**EAF7 (Chromatin modification-related protein EAF7) in Saccharomyces cerevisiae**

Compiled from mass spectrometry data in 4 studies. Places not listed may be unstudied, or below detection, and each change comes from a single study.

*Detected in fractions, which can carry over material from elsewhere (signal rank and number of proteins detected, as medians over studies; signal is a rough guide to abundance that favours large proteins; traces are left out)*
cultured cells, chromatin — #970 of 4600 (1 study)

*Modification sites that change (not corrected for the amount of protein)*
S200 phosphorylation (P53911): Saccharomyces cerevisiae cells grown in synthetic dextrose complete medium; rim15 deletion vs wild type, both treated with rapamycin for 1 h: 2.2-fold higher (n=3)
S200 phosphorylation (P53911): W303 Saccharomyces cerevisiae cells synchronized in G1 with alpha factor and released; nocodazole mitotic arrest (90 min) vs early S-phase (30 min) after release from G1: 1.5-fold lower (n=3)
S225 phosphorylation (P53911): Saccharomyces cerevisiae BY4741 cells; starvation vs exponential growth: quantified only in Exponential (n=2)